## Felis catus MYH14 – Myosin heavy chain 14 [A0ABI8A7B1]

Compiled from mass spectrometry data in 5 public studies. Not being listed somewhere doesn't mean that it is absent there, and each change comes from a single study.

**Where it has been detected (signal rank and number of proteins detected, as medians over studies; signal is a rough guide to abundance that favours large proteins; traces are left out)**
- renal cortex: #380 of 2600 (1 study)
- connective tissue: #390 of 1800 (1 study)
- renal medulla: #470 of 2400 (1 study)
- heart: #350 of 530 (1 study)
- skeletal muscle: #890 of 2100 (1 study)
- brain: #730 of 1300 (1 study)
- oocytes: #1500 of 3200 (1 study)